**Probable NADPH:adrenodoxin oxidoreductase, mitochondrial (ARH1), Saccharomyces cerevisiae [P48360]**

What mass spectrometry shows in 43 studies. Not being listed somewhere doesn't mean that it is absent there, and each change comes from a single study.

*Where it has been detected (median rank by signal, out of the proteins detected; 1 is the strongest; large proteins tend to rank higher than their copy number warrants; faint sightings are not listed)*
  cultured cells; rank 1800 of 3700 (38 studies, middle half 1500 to 2400)

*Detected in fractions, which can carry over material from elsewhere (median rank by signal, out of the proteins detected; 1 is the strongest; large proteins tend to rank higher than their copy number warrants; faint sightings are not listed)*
  cultured cells, mitochondria; rank 290 of 1400 (3 studies, 240 to 340)
  cultured cells, nucleus; rank 910 of 3400 (1 study)
  cultured cells, 3,000 g pellet; rank 1100 of 3900 (1 study)
  cultured cells, 1,000 g pellet; rank 1100 of 3900 (1 study)

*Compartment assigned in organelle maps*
  mitochondrion; yeast cells

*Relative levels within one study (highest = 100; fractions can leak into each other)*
  fractions of cultured cells: 3,000 g pellet 100, 1,000 g pellet 89, 6,000 g pellet 28, 12,000 g pellet 11

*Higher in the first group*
  Saccharomyces cerevisiae cells | ethanol vs glucose as carbon source, wild type | 1.6-fold (n=4)

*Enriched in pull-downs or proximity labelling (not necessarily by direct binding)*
  pull-downs with DNA baits from soluble protein extracts of telomerase-negative (tlc1) Saccharomyces cerevisiae cells at senescence | telomeric DNA bait vs control DNA bait pull-down | 2.6-fold (n=4)